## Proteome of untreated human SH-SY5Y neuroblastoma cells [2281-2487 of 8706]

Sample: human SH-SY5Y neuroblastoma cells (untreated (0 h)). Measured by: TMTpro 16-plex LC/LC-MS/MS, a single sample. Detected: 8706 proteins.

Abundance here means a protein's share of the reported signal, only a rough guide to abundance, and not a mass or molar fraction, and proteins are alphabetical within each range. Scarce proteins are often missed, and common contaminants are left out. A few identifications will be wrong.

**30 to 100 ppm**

| gene | protein id | protein |
| --- | --- | --- |
| A0A0B4J203 | A0A0B4J203 | Receptor protein-tyrosine kinase |
| ABHD12 | Q8N2K0 | Lysophosphatidylserine lipase ABHD12 |
| ABHD16A | O95870 | Phosphatidylserine lipase ABHD16A |
| ACTR3B | Q9P1U1 | Actin-related protein 3B |
| AGPAT3 | Q9NRZ7 | 1-acyl-sn-glycerol-3-phosphate acyltransferase gamma |
| AIP | O00170 | AH receptor-interacting protein |
| AK4 | P27144 | Adenylate kinase 4, mitochondrial |
| AKAP17A | Q02040 | A-kinase anchor protein 17A |
| AKT1 | P31749 | RAC-alpha serine/threonine-protein kinase |
| ANXA4 | P09525 | Annexin A4 |
| APOOL | Q6UXV4 | MICOS complex subunit MIC27 |
| APRT | P07741 | Adenine phosphoribosyltransferase |
| ARF4 | P18085 | ADP-ribosylation factor 4 |
| ARHGAP20 | Q9P2F6 | Rho GTPase-activating protein 20 |
| ASCC1 | Q8N9N2 | Activating signal cointegrator 1 complex subunit 1 |
| ATP1B3 | P54709 | Sodium/potassium-transporting ATPase subunit beta-3 |
| ATP5MG | O75964 | ATP synthase F(0) complex subunit g, mitochondrial |
| ATP6V1D | Q9Y5K8 | V-type proton ATPase subunit D |
| B3KUZ6 | B3KUZ6 | cDNA FLJ40980 fis, clone UTERU2014464, highly similar to ACID CERAMIDASE |
| BAG5 | Q9UL15 | BAG family molecular chaperone regulator 5 |
| BAG6 | P46379 | Large proline-rich protein BAG6 |
| BBX | Q8WY36 | HMG box transcription factor BBX |
| BPTF | Q12830 | Nucleosome-remodeling factor subunit BPTF |
| CAB39L | Q9H9S4 | Calcium-binding protein 39-like |
| CASK | O14936 | Peripheral plasma membrane protein CASK |
| CBX8 | Q9HC52 | Chromobox protein homolog 8 |
| CCDC168 | Q8NDH2 | Leucine-rich repeat transmembrane protein CCDC168 |
| CCDC18 | Q5T9S5 | Coiled-coil domain-containing protein 18 |
| CDC42EP4 | Q9H3Q1 | Cdc42 effector protein 4 |
| CDKN2AIP | Q9NXV6 | CDKN2A-interacting protein |
| CENPB | P07199 | Major centromere autoantigen B |
| CEP131 | Q9UPN4 | Centrosomal protein of 131 kDa |
| CHAF1B | Q13112 | Chromatin assembly factor 1 subunit B |
| CHMP4A | Q9BY43 | Charged multivesicular body protein 4a |
| CHMP6 | Q96FZ7 | Charged multivesicular body protein 6 |
| CHP1 | Q99653 | Calcineurin B homologous protein 1 |
| CIP2A | Q8TCG1 | Protein CIP2A |
| CLGN | O14967 | Calmegin |
| CMTR1 | Q8N1G2 | Cap-specific mRNA (nucleoside-2'-O-)-methyltransferase 1 |
| COQ9 | O75208 | Ubiquinone biosynthesis protein COQ9, mitochondrial |
| CORO7 | P57737 | Coronin-7 |
| CSNK1E | P49674 | Casein kinase I isoform epsilon |
| CSTB | P04080 | Cystatin-B |
| CSTF2T | Q9H0L4 | Cleavage stimulation factor subunit 2 tau variant |
| CTSA | P10619 | Lysosomal protective protein |
| CUL2 | Q13617 | Cullin-2 |
| CUTC | Q9NTM9 | Copper homeostasis protein cutC homolog |
| CWC15 | Q9P013 | Spliceosome-associated protein CWC15 homolog |
| CYB5A | P00167 | Cytochrome b5 |
| DAG1 | Q14118 | Dystroglycan 1 |
| DCAF13 | Q9NV06 | DDB1- and CUL4-associated factor 13 |
| DDX24 | Q9GZR7 | ATP-dependent RNA helicase DDX24 |
| DLGAP4 | Q9Y2H0 | Disks large-associated protein 4 |
| DOCK6 | Q96HP0 | Dedicator of cytokinesis protein 6 |
| E9PCH4 | E9PCH4 | Rap guanine nucleotide exchange factor 6 |
| E9PSI1 | E9PSI1 | Transmembrane 9 superfamily member |
| ECPAS | Q5VYK3 | Proteasome adapter and scaffold protein ECM29 |
| EEA1 | Q15075 | Early endosome antigen 1 |
| EIF2B1 | Q14232 | Translation initiation factor eIF2B subunit alpha |
| ELP1 | O95163 | Elongator complex protein 1 |
| ERBIN | Q96RT1 | Erbin |
| ERC1 | Q8IUD2 | ELKS/Rab6-interacting/CAST family member 1 |
| ERGIC1 | Q969X5 | Endoplasmic reticulum-Golgi intermediate compartment protein 1 |
| ERLIN1 | O75477 | Erlin-1 |
| ERO1A | Q96HE7 | ERO1-like protein alpha |
| EXOC6 | Q8TAG9 | Exocyst complex component 6 |
| FAM21B_47894589_1238aa | FAM21B_47894589_1238aa |  |
| FKBP7 | Q9Y680 | Peptidyl-prolyl cis-trans isomerase FKBP7 |
| GARIN5B | Q8N5Q1 | Golgi-associated RAB2 interactor protein 5B |
| GGCT | O75223 | Gamma-glutamylcyclotransferase |
| GSR | P00390 | Glutathione reductase, mitochondrial |
| GSTK1 | Q9Y2Q3 | Glutathione S-transferase kappa 1 |
| GSTM2 | P28161 | Glutathione S-transferase Mu 2 |
| GTF3C3 | Q9Y5Q9 | General transcription factor 3C polypeptide 3 |
| GTF3C4 | Q9UKN8 | General transcription factor 3C polypeptide 4 |
| HDAC6 | Q9UBN7 | Protein deacetylase HDAC6 |
| HGH1 | Q9BTY7 | Protein HGH1 homolog |
| HIP1R | O75146 | Huntingtin-interacting protein 1-related protein |
| HMGCS1 | Q01581 | Hydroxymethylglutaryl-CoA synthase, cytoplasmic |
| HMGN3 | A0A087WZE9 | High mobility group nucleosome-binding domain-containing protein 3 |
| HSDL2 | Q6YN16 | Hydroxysteroid dehydrogenase-like protein 2 |
| HYPK | Q9NX55 | Huntingtin-interacting protein K |
| IDH3A | P50213 | Isocitrate dehydrogenase [NAD] subunit alpha, mitochondrial |
| IFT81 | Q8WYA0 | Intraflagellar transport protein 81 homolog |
| INTS1 | Q8N201 | Integrator complex subunit 1 |
| INTS7 | Q9NVH2 | Integrator complex subunit 7 |
| ITPA | Q9BY32 | Inosine triphosphate pyrophosphatase |
| KIF11 | P52732 | Kinesin-like protein KIF11 |
| L2HGDH | Q9H9P8 | L-2-hydroxyglutarate dehydrogenase, mitochondrial |
| LAMB1 | P07942 | Laminin subunit beta-1 |
| LARP4B | Q92615 | La-related protein 4B |
| LIG1 | P18858 | DNA ligase 1 |
| LSM14B | Q9BX40 | Protein LSM14 homolog B |
| LSM4 | Q9Y4Z0 | U6 snRNA-associated Sm-like protein LSm4 |
| LTN1 | O94822 | E3 ubiquitin-protein ligase listerin |
| LUZP1 | Q86V48 | Leucine zipper protein 1 |
| MAOA | P21397 | Amine oxidase [flavin-containing] A |
| MAP3K3 | Q99759 | Mitogen-activated protein kinase kinase kinase 3 |
| MED1 | Q15648 | Mediator of RNA polymerase II transcription subunit 1 |
| MED18 | Q9BUE0 | Mediator of RNA polymerase II transcription subunit 18 |
| MFN1 | Q8IWA4 | Mitofusin-1 |
| MGA | Q8IWI9 | MAX gene-associated protein |
| MID1IP1 | Q9NPA3 | Mid1-interacting protein 1 |
| MIER1 | Q8N108 | Mesoderm induction early response protein 1 |
| MLH1 | P40692 | DNA mismatch repair protein Mlh1 |
| MMUT | P22033 | Methylmalonyl-CoA mutase, mitochondrial |
| MORF4L1 | Q9UBU8 | Mortality factor 4-like protein 1 |
| MRM3 | Q9HC36 | rRNA methyltransferase 3, mitochondrial |
| MRPL15 | Q9P015 | Large ribosomal subunit protein uL15m |
| MRPL16 | Q9NX20 | Large ribosomal subunit protein uL16m |
| MRPL38 | Q96DV4 | Large ribosomal subunit protein mL38 |
| MTOR | P42345 | Serine/threonine-protein kinase mTOR |
| MYDGF | Q969H8 | Myeloid-derived growth factor |
| MYO5A | Q9Y4I1 | Unconventional myosin-Va |
| NCAPH2 | Q6IBW4 | Condensin-2 complex subunit H2 |
| NIPSNAP2 | O75323 | Protein NipSnap homolog 2 |
| NIT1 | Q86X76 | Deaminated glutathione amidase |
| NT5DC1 | Q5TFE4 | 5'-nucleotidase domain-containing protein 1 |
| NTPCR | Q9BSD7 | Cancer-related nucleoside-triphosphatase |
| NUP50 | Q9UKX7 | Nuclear pore complex protein Nup50 |
| OGFOD1 | Q8N543 | Prolyl 3-hydroxylase OGFOD1 |
| PCF11 | O94913 | Pre-mRNA cleavage complex 2 protein Pcf11 |
| PFKP | Q01813 | ATP-dependent 6-phosphofructokinase, platelet type |
| PICALM | Q13492 | Phosphatidylinositol-binding clathrin assembly protein |
| PIPSL | A2A3N6 | Putative PIP5K1A and PSMD4-like protein |
| PLCB4 | Q15147 | 1-phosphatidylinositol 4,5-bisphosphate phosphodiesterase beta-4 |
| PLCG1 | Q4LE43 | Phosphoinositide phospholipase C |
| PM20D2 | Q8IYS1 | Xaa-Arg dipeptidase |
| PMM2 | O15305 | Phosphomannomutase 2 |
| PPM1B | O75688 | Protein phosphatase 1B |
| PPP1R9A | Q9ULJ8 | Neurabin-1 |
| PPP2R1B | P30154 | Serine/threonine-protein phosphatase 2A 65 kDa regulatory subunit A beta isoform |
| PRIM1 | P49642 | DNA primase small subunit |
| PROX1 | Q92786 | Prospero homeobox protein 1 |
| PSMB4 | P28070 | Proteasome subunit beta type-4 |
| PSMD7 | P51665 | 26S proteasome non-ATPase regulatory subunit 7 |
| PSMD9 | O00233 | 26S proteasome non-ATPase regulatory subunit 9 |
| PSME4 | Q14997 | Proteasome activator complex subunit 4 |
| PSPH | P78330 | Phosphoserine phosphatase |
| PTPN23 | Q9H3S7 | Tyrosine-protein phosphatase non-receptor type 23 |
| Q96K32 | Q96K32 | cDNA FLJ14824 fis, clone OVARC1000771, moderately similar to RAS-RELATED PROTEIN RAB-2 |
| RAB2A | P61019 | Ras-related protein Rab-2A |
| RAB2B | Q8WUD1 | Ras-related protein Rab-2B |
| RACGAP1 | Q9H0H5 | Rac GTPase-activating protein 1 |
| RARS2 | Q5T160 | Probable arginine--tRNA ligase, mitochondrial |
| RBM42 | Q9BTD8 | RNA-binding protein 42 |
| RCOR1 | Q9UKL0 | REST corepressor 1 |
| RHEB | Q15382 | GTP-binding protein Rheb |
| RIDA | P52758 | 2-iminobutanoate/2-iminopropanoate deaminase |
| RIOX2 | Q8IUF8 | Ribosomal oxygenase 2 |
| RNPEP | Q9H4A4 | Aminopeptidase B |
| RP2 | O75695 | Protein XRP2 |
| RPL22L1 | Q6P5R6 | Ribosomal protein eL22-like |
| RPL26L1 | Q9UNX3 | Ribosomal protein uL24-like |
| RPS17 | P08708 | Small ribosomal subunit protein eS17 |
| RRBP1 | Q9P2E9 | Ribosome-binding protein 1 |
| RRP36 | Q96EU6 | Ribosomal RNA processing protein 36 homolog |
| SAMD1 | Q6SPF0 | Sterile alpha motif domain-containing protein 1 |
| SCAF4 | O95104 | SR-related and CTD-associated factor 4 |
| SEC24A | O95486 | Protein transport protein Sec24A |
| SEPTIN4 | O43236 | Septin-4 |
| SETMAR | Q53H47 | Histone-lysine N-methyltransferase SETMAR |
| SFT2D2 | O95562 | Vesicle transport protein SFT2B |
| SH3BGRL2 | Q9UJC5 | SH3 domain-binding glutamic acid-rich-like protein 2 |
| SIRT1 | Q96EB6 | NAD-dependent protein deacetylase sirtuin-1 |
| SLC25A10 | Q9UBX3 | Mitochondrial dicarboxylate carrier |
| SLC35A4 | L0R6Q1 | SLC35A4 upstream open reading frame protein |
| SLC4A1AP | Q9BWU0 | Kanadaptin |
| SMARCB1 | Q12824 | SWI/SNF-related matrix-associated actin-dependent regulator of chromatin subfamily B member 1 |
| SMPD4 | Q9NXE4 | Sphingomyelin phosphodiesterase 4 |
| SMU1 | Q2TAY7 | WD40 repeat-containing protein SMU1 |
| SNRPC | P09234 | U1 small nuclear ribonucleoprotein C |
| STEEP1 | Q9H5V9 | STING ER exit protein |
| STT3B | Q8TCJ2 | Dolichyl-diphosphooligosaccharide--protein glycosyltransferase subunit STT3B |
| SV2A | Q7L0J3 | Synaptic vesicle glycoprotein 2A |
| SYN1 | P17600 | Synapsin-1 |
| SYP | P08247 | Synaptophysin |
| TAOK1 | Q7L7X3 | Serine/threonine-protein kinase TAO1 |
| TASOR | Q9UK61 | Protein TASOR |
| THYN1 | Q9P016 | Thymocyte nuclear protein 1 |
| TJP2 | Q9UDY2 | Tight junction protein 2 |
| TOM1L1 | O75674 | TOM1-like protein 1 |
| TTLL12 | Q14166 | Tubulin--tyrosine ligase-like protein 12 |
| TXNRD1 | Q16881 | Thioredoxin reductase 1, cytoplasmic |
| UBR5 | O95071 | E3 ubiquitin-protein ligase UBR5 |
| uc002qjv.3 | uc002qjv.3 | Homo sapiens protein phosphatase 6, regulatory subunit 1 (PPP6R1), mRNA. |
| UFD1 | Q92890 | Ubiquitin recognition factor in ER-associated degradation protein 1 |
| UFL1 | O94874 | E3 UFM1-protein ligase 1 |
| USP22 | Q9UPT9 | Ubiquitin carboxyl-terminal hydrolase 22 |
| VAMP7 | P51809 | Vesicle-associated membrane protein 7 |
| VASP | P50552 | Vasodilator-stimulated phosphoprotein |
| VAT1 | Q99536 | Synaptic vesicle membrane protein VAT-1 homolog |
| VPS36 | Q86VN1 | Vacuolar protein-sorting-associated protein 36 |
| VPS45 | Q9NRW7 | Vacuolar protein sorting-associated protein 45 |
| VPS52 | Q8N1B4 | Vacuolar protein sorting-associated protein 52 homolog |
| WASF1 | Q92558 | Actin-binding protein WASF1 |
| WASHC2A | Q641Q2 | WASH complex subunit 2A |
| WASHC2C | Q9Y4E1 | WASH complex subunit 2C |
| WDR33 | Q9C0J8 | pre-mRNA 3' end processing protein WDR33 |
| WDR70 | Q9NW82 | WD repeat-containing protein 70 |
| WDR77 | Q9BQA1 | Methylosome protein WDR77 |
| WDR89 | Q96FK6 | WD repeat-containing protein 89 |
| YME1L1 | Q96TA2 | ATP-dependent zinc metalloprotease YME1L1 |
| ZMYM3 | Q14202 | Zinc finger MYM-type protein 3 |
| ZMYND8 | Q9ULU4 | MYND-type zinc finger-containing chromatin reader ZMYND8 |
| ZNF326 | Q5BKZ1 | DBIRD complex subunit ZNF326 |
| ZNF532 | Q9HCE3 | Zinc finger protein 532 |